GMP reductase (GMPR2), Sus scrofa

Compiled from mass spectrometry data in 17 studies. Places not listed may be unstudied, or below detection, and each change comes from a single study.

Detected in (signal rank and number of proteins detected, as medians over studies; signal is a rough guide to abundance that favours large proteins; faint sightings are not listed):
- kidney	#470 of 3300 (1 study)
- stomach fundus	#510 of 2400 (1 study)
- granulosa cells	#730 of 4300 (1 study)
- distal colon	#740 of 3200 (1 study)
- stomach pylorus	#730 of 3000 (1 study)
- pancreas	#1100 of 6000 (1 study)
- liver	#900 of 3700 (2 studies, 690 to 1100)
- lung	#1100 of 4200 (2 studies, 900 to 1200)
- jejunum	#620 of 1300 (1 study)
- peripheral blood mononuclear cells	#1000 of 2800 (1 study)
- lung	#1400 of 4600 (1 study)
- duodenum	#1300 of 3500 (1 study)
- ileum	#1200 of 3300 (1 study)
- cerebral cortex	#1500 of 4600 (1 study)
- endometrium	#1600 of 5100 (1 study)
- jejunum (Sus scrofa domesticus with Porcine epidemic diarrhea virus)	#800 of 1300 (1 study)
- airway leukocytes	#1200 of 2400 (1 study)
- fermented sausage (Sus scrofa with Lactococcus lactis)	#1200 of 1900 (1 study)
- lung lower lobe	#1600 of 3200 (1 study)
- caudate nucleus	#2000 of 5100 (1 study)
- lung upper lobe	#1600 of 2900 (1 study)
- right atrium	#2600 of 5200 (1 study)
- left atrium	#2900 of 5200 (1 study)
- jejunum	#2300 of 3500 (1 study)
- right ventricle	#3100 of 5000 (1 study)
- left ventricle	#3100 of 5000 (1 study)

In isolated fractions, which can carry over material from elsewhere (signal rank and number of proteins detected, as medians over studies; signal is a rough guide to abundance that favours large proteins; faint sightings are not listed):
- gastric parietal cells, tubulovesicles	#700 of 2400 (1 study)

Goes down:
- PEDV infection vs uninfected control [jejunum of 7-day-old piglets]: 1.7-fold (n=7)